# Bacteroides thetaiotaomicron BT_1934 – Cyclin-like protein

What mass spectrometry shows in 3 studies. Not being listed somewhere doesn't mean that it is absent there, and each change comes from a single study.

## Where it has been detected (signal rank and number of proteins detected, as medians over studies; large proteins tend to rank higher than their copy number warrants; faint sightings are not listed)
• cultured cells; #1200 of 2000 (2 studies, 1100 to 1300)

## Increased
• Bacteroides thetaiotaomicron VPI-5482 cultures in minimal medium; egg-white protein vs yeast protein as sole carbon source: 2.2× (n=4)

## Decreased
• total membrane fraction of Bacteroides thetaiotaomicron VPI-5482 cultured anaerobically in rich medium; bamH deletion vs wild type: 3.9× (n=3)